# Calcium binding protein 39 like (CAB39L), Sus scrofa [A0A286ZRA7]

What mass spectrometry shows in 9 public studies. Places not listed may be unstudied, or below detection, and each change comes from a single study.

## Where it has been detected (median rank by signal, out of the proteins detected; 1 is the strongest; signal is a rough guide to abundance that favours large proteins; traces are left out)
  lung  no. 750 of 6100 (1 study)
  stomach pylorus  no. 590 of 3000 (1 study)
  jejunum  no. 980 of 3500 (1 study)
  ileum  no. 960 of 3300 (1 study)
  distal colon  no. 1100 of 3200 (1 study)
  duodenum  no. 1300 of 3500 (1 study)
  proximal colon  no. 1400 of 3500 (1 study)
  cecum  no. 1500 of 3500 (1 study)
  liver  no. 2100 of 5600 (1 study)
  pancreatic ductal organoids  no. 2600 of 8300 (1 study)
  lung  no. 2000 of 4600 (1 study)
  cerebral cortex  no. 2300 of 4600 (1 study)
  pituitary gland  no. 3000 of 6400 (1 study)
  pancreas  no. 3100 of 6500 (2 studies, 3000 to 3100)